== Toxoplasma gondii putative 60S ribosomal protein L7a (TGGT1_313560) [A0A125YHF8] ==

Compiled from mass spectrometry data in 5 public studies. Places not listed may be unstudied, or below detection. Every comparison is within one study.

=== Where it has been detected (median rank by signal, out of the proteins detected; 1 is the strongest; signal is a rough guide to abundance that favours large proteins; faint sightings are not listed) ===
- tachyzoites: #950 of 4400 (3 studies, 760 to 950)
- cultured cells: #1100 of 2600 (1 study)

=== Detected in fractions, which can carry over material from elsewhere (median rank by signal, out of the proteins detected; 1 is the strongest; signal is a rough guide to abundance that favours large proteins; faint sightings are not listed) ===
- tachyzoites, cytoskeleton: #190 of 980 (1 study)